PI3 Peptidase inhibitor 3 in Macaca mulatta

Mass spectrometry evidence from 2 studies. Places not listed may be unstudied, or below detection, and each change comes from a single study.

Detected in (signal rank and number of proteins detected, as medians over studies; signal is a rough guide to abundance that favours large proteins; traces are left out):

  seminal plasma [no. 730 of 1600 (1 study)]

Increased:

  gestation day 110 vs day 85, in albumin-depleted amniotic fluid from pregnant rhesus macaques: 4.5× (n=7)
  gestation day 135 vs day 85, in albumin-depleted amniotic fluid from pregnant rhesus macaques: 1.8× (n=7)

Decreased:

  gestation day 135 vs day 110, in albumin-depleted amniotic fluid from pregnant rhesus macaques: 2.1× (n=7)